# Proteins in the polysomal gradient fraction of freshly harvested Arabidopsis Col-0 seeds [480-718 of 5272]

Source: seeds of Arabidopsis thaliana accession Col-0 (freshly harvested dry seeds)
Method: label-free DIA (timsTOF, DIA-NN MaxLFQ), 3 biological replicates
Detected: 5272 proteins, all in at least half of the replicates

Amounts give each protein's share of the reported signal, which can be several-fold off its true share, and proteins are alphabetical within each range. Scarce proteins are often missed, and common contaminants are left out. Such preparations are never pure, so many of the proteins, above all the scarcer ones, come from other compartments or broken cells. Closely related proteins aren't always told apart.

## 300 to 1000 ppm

| gene name | protein | known location |
| --- | --- | --- |
| ACC1 | Acetyl-CoA carboxylase 1 | cytoplasm and cytosol |
| ASD1 | Alpha-L-arabinofuranosidase 1 | secreted and extracellular space |
| BGAL3 | Beta-galactosidase 3 | secreted and extracellular space |
| CPN60A1 | Chaperonin 60 subunit alpha 1, chloroplastic | plastid and chloroplast |
| FAP1 | Fatty-acid-binding protein 1 | plastid and chloroplast |
| GRF10 | 14-3-3-like protein GF14 epsilon | nucleus and cytoplasm |
| LPCAT1/LPCAT2 | Lysophospholipid acyltransferase 1 | endoplasmic reticulum |
| OEP37 | Outer envelope pore protein 37, chloroplastic | plastid and chloroplast |
| PGK3 | Phosphoglycerate kinase 3, cytosolic | cytoplasm |
| RPL9 | Large ribosomal subunit protein bL9c | plastid and chloroplast |
| RPP0B | Large ribosomal subunit protein uL10y |  |
| SAP2 | Eukaryotic aspartyl protease family protein |  |
| SCPL49 | Serine carboxypeptidase-like 49 | secreted |

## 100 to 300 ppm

| gene | name | known location |
| --- | --- | --- |
| AAC3 | ADP,ATP carrier protein 3, mitochondrial | mitochondrion |
| AATP1 | ADP,ATP carrier protein 1, chloroplastic | plastid and chloroplast |
| ABCB28 | ABC transporter B family member 28 | membrane |
| ABCC5 | ABC transporter C family member 5 | membrane |
| ABCF1 | ABC transporter F family member 1 |  |
| accD | Acetyl-coenzyme A carboxylase carboxyl transferase subunit beta, chloroplastic | plastid and chloroplast |
| ADH2 | Alcohol dehydrogenase class-3 | cytoplasm |
| AGO1 | Protein argonaute 1 | cytoplasm |
| AHA1 | ATPase 1, plasma membrane-type | cell membrane |
| ALBA1 | Alba DNA/RNA-binding protein |  |
| ALDH5F1 | Succinate-semialdehyde dehydrogenase, mitochondrial | mitochondrion |
| ALDH7B4 | Aldehyde dehydrogenase family 7 member B4 |  |
| AQI | N-acyl-aliphatic-L-amino acid amidohydrolase |  |
| ASP5 | Aspartate aminotransferase, chloroplastic | plastid and chloroplast |
| At1g07985 | Expressed protein |  |
| At1g21900 | Transmembrane emp24 domain-containing protein p24delta5 | endoplasmic reticulum |
| At1g23190 | Probable phosphoglucomutase, cytoplasmic 1 | cytoplasm |
| At1g24735 | S-adenosyl-L-methionine-dependent methyltransferases superfamily protein |  |
| At1g27300 | F17L21.9 |  |
| At1g27350 | At1g27330 |  |
| At1g48990 | F27J15.22 |  |
| At1g52600 | Signal peptidase complex catalytic subunit SEC11 |  |
| At1g62640 | Beta-ketoacyl-[acyl-carrier-protein] synthase III, chloroplastic | plastid and chloroplast |
| At1g65820 | Glutathione S-transferase 3, mitochondrial |  |
| At1g79010/At1g16700 | NADH dehydrogenase [ubiquinone] iron-sulfur protein 8-A, mitochondrial | mitochondrion |
| At2g21390 | Coatomer subunit alpha-2 | cytoplasm and Golgi |
| At2g21870 | Probable ATP synthase 24 kDa subunit, mitochondrial | mitochondrion |
| At2g27730 | Uncharacterized protein At2g27730, mitochondrial | mitochondrion |
| At2g28790 | Pathogenesis-related thaumatin superfamily protein |  |
| At2g34700 | Pollen Ole e 1 allergen and extensin family protein |  |
| At3g12800 | Peroxisomal 2,4-dienoyl-CoA reductase [(3E)-enoyl-CoA-producing] | peroxisome |
| At3g16200 | DNA-directed RNA polymerase subunit beta |  |
| At3g20820 | Leucine-rich repeat (LRR) family protein |  |
| At3g48410 | Alpha/beta-Hydrolases superfamily protein |  |
| At3g52990 | Pyruvate kinase |  |
| At4g03200 | Catalytics |  |
| At4g12130 | Putative transferase At4g12130, mitochondrial | mitochondrion |
| At4g13200 | Uncharacterized protein At4g13200, chloroplastic | plastid and chloroplast |
| At4g31340 | AT4G31340 protein |  |
| At4g36195 | Prolyl carboxypeptidase like protein |  |
| At5g02240 | Uncharacterized protein At5g02240 |  |
| At5g07830 | Heparanase-like protein 1 | lysosome and secreted |
| At5g13450 | ATP synthase subunit O, mitochondrial | mitochondrion |
| At5g13850/At3g12390 | Nascent polypeptide-associated complex subunit alpha-like protein 3 |  |
| At5g13980 | Probable alpha-mannosidase At5g13980 |  |
| At5g14590 | Isocitrate dehydrogenase [NADP], chloroplastic/mitochondrial | plastid and chloroplast |
| At5g16150 | Plastidic glucose transporter 4 | plastid and chloroplast |
| At5g26710 | Glutamate--tRNA ligase, cytoplasmic | cytoplasm and cytosol |
| At5g52840 | Probable NADH dehydrogenase [ubiquinone] 1 alpha subcomplex subunit 5, mitochondrial | mitochondrion |
| At5g61970 | Signal recognition particle subunit SRP68 |  |
| ATTI2 | Defensin-like protein 193 | secreted |
| ATX1 | Copper transport protein ATX1 | cytoplasm and cytosol |
| AVPL1/AVPL2 | Pyrophosphate-energized membrane proton pump 2 | Golgi |
| BGLC3 | Glycosyl hydrolase family protein |  |
| BGLU42 | Beta-glucosidase 42 |  |
| BIP1 | Heat shock 70 kDa protein BIP1 | endoplasmic reticulum and nucleus |
| CAC3 | Acetyl-coenzyme A carboxylase carboxyl transferase subunit alpha, chloroplastic | plastid and chloroplast |
| CAD1 | Probable cinnamyl alcohol dehydrogenase 1 |  |
| CAS | Exportin-2 | cytoplasm and nucleus |
| CAS1 | Cycloartenol synthase |  |
| CAT9 | Cationic amino acid transporter 9, chloroplastic | plastid and chloroplast |
| CATHB2 | Cathepsin B-like protease 2 | vacuole |
| CBP20 | Nuclear cap-binding protein subunit 2 | nucleus and cytoplasm |
| CCT1 | T-complex protein 1 subunit alpha | cytoplasm |
| CDS1 | Phosphatidate cytidylyltransferase 1 | membrane |
| CEQORH | Chloroplast envelope quinone oxidoreductase homolog | plastid and chloroplast |
| CFBP1 | Fructose-1,6-bisphosphatase 1, chloroplastic | plastid and chloroplast |
| CLPC1 | Chaperone protein ClpC1, chloroplastic | plastid and chloroplast |
| CLPP6 | ATP-dependent Clp protease proteolytic subunit 6, chloroplastic | plastid and chloroplast |
| COQ9 | Ubiquinone biosynthesis protein |  |
| CP31A | 31 kDa ribonucleoprotein, chloroplastic | plastid and chloroplast |
| CSY1/CSY3 | Citrate synthase 1, peroxisomal | peroxisome |
| CYP21-4 | Peptidyl-prolyl cis-trans isomerase CYP21-4 | membrane |
| CYP704A2 | At2g45510 |  |
| CYP706A4 | Cytochrome P450, family 706, subfamily A, polypeptide 4 |  |
| CYP89A9 | Cytochrome P450 89A9 | endoplasmic reticulum |
| CYTB5-E | Cytochrome b5 isoform E | cell membrane and endoplasmic reticulum |
| DBP | Remorin |  |
| DL4130C | Transmembrane protein |  |
| DL4605C | Pleckstrin homology (PH) domain-containing protein |  |
| DRP2A | Dynamin-2A | cytoplasm and cytosol |
| DTC | Mitochondrial dicarboxylate/tricarboxylate transporter DTC | mitochondrion |
| EBP1 | ERBB-3 BINDING PROTEIN 1 | nucleus |
| EDA2 | Probable serine protease EDA2 | secreted |
| EIF3G1 | Eukaryotic translation initiation factor 3 subunit G |  |
| ENODL14 | Early nodulin-like protein 14 | cell membrane |
| ENODL3 | Early nodulin-like protein 3 | cell membrane |
| ENT1 | Equilibrative nucleotide transporter 1 | vacuole |
| EXO84C | Exocyst complex component EXO84C |  |
| F14P3.15 | Eukaryotic translation initiation factor 3 subunit M |  |
| F26K9_160 | AT3g62730/F26K9_160 |  |
| F4F15.340 | AT3g52230/F4F15_340 |  |
| FAX2 | Protein FATTY ACID EXPORT 2, chloroplastic | plastid and chloroplast |
| FBA2 | Fructose-bisphosphate aldolase 2, chloroplastic | plastid and chloroplast |
| FES1A | Fes1A |  |
| FLA7 | Fasciclin-like arabinogalactan protein 7 | cell membrane |
| FLDH | NAD(P)-binding Rossmann-fold superfamily protein |  |
| FTSH2/FTSH8 | ATP-dependent zinc metalloprotease FTSH 2, chloroplastic | plastid and chloroplast |
| FUT1 | Galactoside 2-alpha-L-fucosyltransferase | Golgi |
| GAMMACAL2 | Gamma carbonic anhydrase-like 2, mitochondrial | mitochondrion |
| GAPA2 | Glyceraldehyde-3-phosphate dehydrogenase GAPA2, chloroplastic | plastid and chloroplast |
| GDH1 | Glutamate dehydrogenase 1 |  |
| GDPDL4 | Glycerophosphodiester phosphodiesterase GDPDL4 | cell membrane |
| GLN1-3 | Glutamine synthetase cytosolic isozyme 1-3 | cytoplasm |
| GPT1 | Glucose-6-phosphate/phosphate translocator 1, chloroplastic | plastid and chloroplast |
| GPX6 | Probable phospholipid hydroperoxide glutathione peroxidase 6, mitochondrial | mitochondrion |
| GRF3 | 14-3-3-like protein GF14 psi | cytoplasm and nucleus |
| GSTU20 | Glutathione S-transferase U20 | nucleus and cytoplasm |
| HDT3 | Histone deacetylase HDT3 | nucleus and nucleolus |
| HEXO1 | Beta-hexosaminidase 1 | vacuole |
| HIPL1 | HIPL1 protein | cell membrane |
| HIPP27 | Heavy metal-associated isoprenylated plant protein 27 | membrane |
| HSP17.8/HSP17.6A | 17.8 kDa class I heat shock protein | cytoplasm |
| HSP70-8 | Heat shock 70 kDa protein 8 |  |
| IPMS2/IPMS1 | 2-isopropylmalate synthase 2, chloroplastic | plastid and chloroplast |
| IPUT1 | Inositol phosphorylceramide glucuronosyltransferase 1 | Golgi |
| KAB1 | Probable voltage-gated potassium channel subunit beta |  |
| KPNB1 | Importin subunit beta-1 | cytoplasm and nucleus |
| LAP1 | Leucine aminopeptidase 1 | cytoplasm |
| LDIP | Voltage-dependent L-type calcium channel subunit |  |
| LEA14 | Probable desiccation-related protein LEA14 |  |
| LETM2 | Mitochondrial proton/calcium exchanger protein |  |
| LFNR1 | Ferredoxin--NADP reductase, leaf isozyme 1, chloroplastic | plastid and chloroplast |
| LPD1 | Dihydrolipoyl dehydrogenase 1, chloroplastic | plastid and chloroplast |
| LYM1 | LysM domain-containing GPI-anchored protein 1 | cell membrane and secreted |
| MAH20.10 | Ribosomal RNA small subunit methyltransferase J |  |
| MBD10 | Methyl-CpG-binding domain-containing protein 10 | nucleus |
| MBF1B | Multiprotein-bridging factor 1b | nucleus and nucleolus |
| MDH1 | Malate dehydrogenase 1, cytoplasmic | cytoplasm |
| MDH2/MDH1 | Malate dehydrogenase 2, cytoplasmic | cytoplasm |
| MIRO1 | Mitochondrial Rho GTPase 1 | mitochondrion |
| MKP11.4 | Endoplasmic reticulum transmembrane protein |  |
| MORF8 | Multiple organellar RNA editing factor 8, chloroplastic/mitochondrial | mitochondrion and plastid |
| MPT3 | Mitochondrial phosphate carrier protein 3, mitochondrial | mitochondrion |
| MSD1 | Superoxide dismutase [Mn] 1, mitochondrial | mitochondrion |
| MSJ1.9 | 2-nitropropane dioxygenase-like protein |  |
| ND2 | NADH-ubiquinone oxidoreductase chain 2 | mitochondrion |
| NDPK3 | Nucleoside diphosphate kinase III, chloroplastic/mitochondrial | plastid and chloroplast |
| NRPB3 | DNA-directed RNA polymerases II, IV and V subunit 3 | nucleus |
| OASA1 | Cysteine synthase 1 | cytoplasm |
| OBAP2C | Oil body-associated protein 2C |  |
| OEP163 | Outer envelope pore protein 16-3, chloroplastic/mitochondrial | plastid and chloroplast |
| OSCA3.1 | Hyperosmolality-gated Ca2+ permeable channel 3.1 | membrane |
| OST1B | Dolichyl-diphosphooligosaccharide--protein glycosyltransferase subunit 1B | endoplasmic reticulum |
| OST48 | Dolichyl-diphosphooligosaccharide--protein glycosyltransferase 48 kDa subunit | endoplasmic reticulum |
| PAB1 | Proteasome subunit alpha type-2-A | cytoplasm and nucleus |
| PAE1/PAE2 | Proteasome subunit alpha type-5-A | cytoplasm and nucleus |
| PAP13 | Probable plastid-lipid-associated protein 13, chloroplastic | plastid and chloroplast |
| PAP3 | Probable plastid-lipid-associated protein 3, chloroplastic | plastid and chloroplast |
| PAS2 | Very-long-chain (3R)-3-hydroxyacyl-CoA dehydratase PASTICCINO 2 | endoplasmic reticulum and cytoplasm |
| PDC2 | Pyruvate decarboxylase 2 |  |
| PDIL1-4 | Protein disulfide isomerase-like 1-4 | endoplasmic reticulum and Golgi |
| PDR2 | Probable manganese-transporting ATPase PDR2 | endoplasmic reticulum |
| PECT1 | Ethanolamine-phosphate cytidylyltransferase | mitochondrion |
| petB | Cytochrome b6 | plastid and chloroplast |
| PEX14 | Peroxisomal membrane protein PEX14 | peroxisome |
| PGDH1 | D-3-phosphoglycerate dehydrogenase 1, chloroplastic | plastid and chloroplast |
| PGIC | Glucose-6-phosphate isomerase, cytosolic | cytoplasm |
| PLDDELTA | Phospholipase D delta | cell membrane |
| PMD2 | Peroxisomal and mitochondrial division factor 2 | mitochondrion |
| PME32 | Probable pectinesterase/pectinesterase inhibitor 32 | secreted and cell wall |
| PP2AA2 | Serine/threonine-protein phosphatase 2A 65 kDa regulatory subunit A beta isoform | cytoplasm and cytosol |
| PPT1 | Phosphoenolpyruvate/phosphate translocator 1, chloroplastic | plastid and chloroplast |
| PRXIIF | Peroxiredoxin-2F, mitochondrial | mitochondrion |
| psbD | Photosystem II D2 protein | plastid and chloroplast |
| PVA11 | Vesicle-associated protein 1-1 | endoplasmic reticulum and protein storage vacuole membrane |
| PYD1 | Dihydropyrimidine dehydrogenase (NADP(+)), chloroplastic | plastid and chloroplast |
| RABG3F | Ras-related protein RABG3f | endosome membrane and vacuole |
| RACK1C | Small ribosomal subunit protein RACK1x |  |
| RBG7 | Glycine-rich RNA-binding protein 7 | cytoplasm and nucleus |
| RBL15 | Rhomboid-like protein 15 | membrane |
| RDL4 | Probable cysteine protease RDL4 |  |
| RER4 | Protein RETICULATA-RELATED 4, chloroplastic | plastid and chloroplast |
| RICE1 | Protein RISC-INTERACTING CLEARING 3'-5' EXORIBONUCLEASE 1 | cytoplasm |
| RPL10C | Large ribosomal subunit protein uL16x |  |
| RPL13AD | Large ribosomal subunit protein uL13w |  |
| RPL18C | Large ribosomal subunit protein eL18x |  |
| RPL27B | Large ribosomal subunit protein eL27y |  |
| RPL36C | Large ribosomal subunit protein eL36x |  |
| RPL37B/RPL37C | Large ribosomal subunit protein eL37y |  |
| RPL6 | Large ribosomal subunit protein uL6c | plastid and chloroplast |
| RPL9D | Large ribosomal subunit protein uL6x |  |
| RPN11 | 26S proteasome non-ATPase regulatory subunit 14 homolog |  |
| RPN2 | Dolichyl-diphosphooligosaccharide--protein glycosyltransferase subunit 2 | endoplasmic reticulum |
| RPN2A | 26S proteasome non-ATPase regulatory subunit 1 homolog A |  |
| RPS11C | Small ribosomal subunit protein uS17x | cytoplasm |
| RPS16A | Small ribosomal subunit protein uS9z |  |
| RPS26A/RPS26B/RPS26C | Small ribosomal subunit protein eS26y |  |
| RPS3B/RPS3A | Small ribosomal subunit protein uS3y |  |
| RPT1A | 26S proteasome regulatory subunit 7 homolog A | cytoplasm and nucleus |
| RRA3 | Arabinosyltransferase RRA3 | Golgi |
| RUBY | Aldehyde oxidase GLOX |  |
| SAR1A/SAR1B | Small COPII coat GTPase SAR1A | endoplasmic reticulum and Golgi |
| SBT1.4 | Subtilisin-like protease SBT1.4 | secreted |
| SBT1.8 | Subtilisin-like protease SBT1.8 | secreted |
| SEC13A | Protein transport protein SEC13 homolog A | Golgi and endoplasmic reticulum |
| SFR2 | Galactolipid galactosyltransferase SFR2, chloroplastic | plastid and chloroplast |
| SPI-1 | At1g71950 |  |
| STR9 | Rhodanese-like domain-containing protein 9, chloroplastic | plastid and chloroplast |
| SWIB4 | At3g03590 |  |
| SYP51 | Syntaxin-51 | Golgi and prevacuolar compartment membrane |
| TAAC | Thylakoid ADP,ATP carrier protein, chloroplastic | plastid and chloroplast |
| TGD2 | Protein TRIGALACTOSYLDIACYLGLYCEROL 2, chloroplastic | plastid and chloroplast |
| TIC20-II | Protein TIC 20-II, chloroplastic | plastid and chloroplast |
| TIC21 | Protein TIC 21, chloroplastic | plastid and chloroplast |
| TIC40 | Protein TIC 40, chloroplastic | plastid and chloroplast |
| TIF3A1 | Eukaryotic translation initiation factor 3 subunit A | cytoplasm |
| TIF3K1 | Eukaryotic translation initiation factor 3 subunit K | cytoplasm |
| TMN11 | Transmembrane 9 superfamily member 11 | endosome membrane and Golgi |
| TMN7 | Transmembrane 9 superfamily member 7 | endosome membrane and Golgi |
| TMN8/TMN9 | Transmembrane 9 superfamily member 8 | endosome membrane and Golgi |
| TOC75-3 | Protein TOC75-3, chloroplastic | plastid and chloroplast |
| TOM2AH2 | Tetraspanin-18 | membrane and vacuole |
| TUBA1 | Tubulin alpha-1 chain | cytoplasm and cytoskeleton |
| TUBA5/TUBA3 | Tubulin alpha-5 chain | cytoplasm and cytoskeleton |
| TWN2 | Valine--tRNA ligase, mitochondrial 1 | mitochondrion and cytoplasm |
| UBA1 | Ubiquitin-activating enzyme E1 1 |  |
| VHA-B2 | V-type proton ATPase subunit B2 | vacuole |
| VHA-C | V-type proton ATPase subunit C | vacuole |
| VHA-D | V-type proton ATPase subunit D | vacuole |
| VHA-E1 | V-type proton ATPase subunit E1 | vacuole |
| VHA-E3/VHA-E1 | V-type proton ATPase subunit E3 | vacuole |
| VHA-H | V-type proton ATPase subunit H | vacuole |
| VTI11 | Vesicle transport v-SNARE 11 | Golgi and prevacuolar compartment membrane |
| YchF1 | Obg-like ATPase 1 | cytoplasm and cytosol |
| YMF19 | ATP synthase protein YMF19 | mitochondrion |